# Rattus norvegicus Lgals2 Galectin-2 [Q9Z144]

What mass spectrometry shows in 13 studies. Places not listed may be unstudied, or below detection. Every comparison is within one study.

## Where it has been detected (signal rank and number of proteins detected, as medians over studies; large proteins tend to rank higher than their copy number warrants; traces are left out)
INS-1 832/13 cells  no. 720 of 3200 (1 study)
INS-1 cells  no. 920 of 5000 (1 study)
kidney tubules  no. 2400 of 5900 (1 study)
kidney  no. 2700 of 7300 (3 studies, 2000 to 3100)
liver  no. 1900 of 3500 (7 studies, 1300 to 2400)
heart primordium  no. 3600 of 7200 (1 study)
INS-1E cells  no. 4600 of 10000 (1 study)
glomerulus  no. 4300 of 6200 (1 study)

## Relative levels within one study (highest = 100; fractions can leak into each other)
fractions of INS-1E cells: cytoplasm 100, whole 34

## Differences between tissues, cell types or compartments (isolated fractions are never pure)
cytoplasm vs total lysate [Rattus norvegicus INS-1E cells]: 2.2x higher (n=3)
membrane fraction vs total lysate [Rattus norvegicus INS-1E cells]: quantified only in total (n=3)
tubules vs glomeruli, after ex vivo perifusion [Rattus norvegicus]: 4.2x higher (n=3)
liver vs brain [Rattus norvegicus]: quantified only in liver (n=8, technical repeats)